**Ubiquitin carboxyl-terminal hydrolase 12 (Usp12), Mus musculus [Q9D9M2]**

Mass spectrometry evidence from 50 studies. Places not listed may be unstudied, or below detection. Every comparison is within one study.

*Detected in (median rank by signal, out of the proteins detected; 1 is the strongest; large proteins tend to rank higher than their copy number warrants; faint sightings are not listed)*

- full-grown oocytes; #1600 of 4200 (1 study)
- C2C12 cells; #2700 of 7200 (1 study)
- retina; #2400 of 5300 (4 studies, 2300 to 4000)
- mini-oocytes; #2700 of 6000 (1 study)
- lung neutrophils; #2400 of 4200 (1 study)
- Hepa 1-6 cells; #3000 of 6100 (2 studies, 1100 to 5000)
- cardiomyocytes; #3000 of 5500 (1 study)
- hepatoma cells; #4000 of 8600 (1 study)
- liver; #3500 of 6500 (4 studies, 2300 to 4900)
- muscle stem cells; #3700 of 6900 (1 study)
- nucleus pulposus; #3000 of 4300 (1 study)
- neural retina; #3400 of 5300 (1 study)
- testis; #4400 of 8400 (3 studies, 3600 to 7400)
- spinal cord macrophages; #4500 of 8400 (1 study)
- liver sinusoidal endothelial cells; #4000 of 6500 (1 study)
- primary neurons; #4800 of 9200 (1 study)
- cultured microglia; #4300 of 7000 (1 study)
- bone marrow-derived macrophages; #4500 of 7200 (2 studies, 3300 to 5600)
- kidney; #4400 of 7000 (2 studies, 4300 to 4600)
- blood myeloid cells; #4100 of 6000 (1 study)
- podocytes; #4700 of 7400 (1 study)
- lung; #4500 of 6600 (1 study)
- cerebral cortex; #5200 of 7900 (2 studies, 4500 to 5900)
- colon; #5500 of 8800 (1 study)
- CD8+ T cells; #5300 of 7900 (1 study)
- thoracic aorta; #5300 of 7900 (1 study)
- glomeruli; #6100 of 9700 (1 study)
- striatum; #5600 of 8300 (2 studies, 5100 to 6100)
- microglia; #5700 of 8500 (2 studies, 4800 to 6600)
- BV-2 cells; #5600 of 8100 (1 study)
- thymus; #5600 of 8000 (1 study)
- intestine; #5600 of 8000 (1 study)
- thalamus; #6000 of 8800 (1 study)
- embryonic fibroblasts; #6200 of 9000 (1 study)

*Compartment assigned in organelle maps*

- plasma membrane; E14TG2a cells

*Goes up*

- adenine-induced chronic kidney disease vs control diet, both vehicle-treated, in tibial bone marrow of adult male C57BL/6JCrl mice: 1.7× (n=5)
- CMTR1 conditional knockout (Emx1-Cre) vs wild type, in hippocampus of 10-week-old male mice: 1.6× (n=4)
- 4 weeks vs 1 week of age, in kidney of C57BL/6J mice: 2.3× (n=10)

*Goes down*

- activated vs naive, in primary B cells from mouse lymph nodes: 2.9× (n=3)
- anti-CD40 (40 h) vs naive, in B cells purified from lymph nodes of adult C57BL/6 mice: 2.6× (n=3)
- anti-IgM (40 h) vs naive, in B cells purified from lymph nodes of adult C57BL/6 mice: 3× (n=3)
- anti-IgM + anti-CD40 (40 h) vs naive, in B cells purified from lymph nodes of adult C57BL/6 mice: 5.4× (n=3)
- anti-IgM + anti-CD40 + IL-4 (40 h) vs naive, in B cells purified from lymph nodes of adult C57BL/6 mice: 3.1× (n=3)
- anti-IgM + IL-4 (40 h) vs naive, in B cells purified from lymph nodes of adult C57BL/6 mice: 3× (n=3)
- mTOR inhibitor (5 days) vs normal E4.5, in single pre-implantation mouse embryos: 2× (n=4)
- GLP-1RA/tesaglitazar conjugate vs vehicle, in hypothalamus of male diet-induced obese C57BL/6J mice: 1.7× (n=5)
- 4F mini-oocytes (day 21) vs in vivo fully grown oocytes, in oocyte-like cells (mini-oocytes) induced in culture from mouse embryonic stem cells vs fully grown oocytes collected from ovaries of mice: 2.4× (n=3)
- 8F mini-oocytes (day 21) vs in vivo fully grown oocytes, in oocyte-like cells (mini-oocytes) induced in culture from mouse embryonic stem cells vs fully grown oocytes collected from ovaries of mice: 2.4× (n=3)

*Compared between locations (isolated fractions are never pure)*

- kidney vs liver, ZT10, in Mus musculus nuclear extract: 2.3× higher (n=3)
- lung vs liver, ZT7, in Mus musculus nuclear extract: 2× higher (n=3)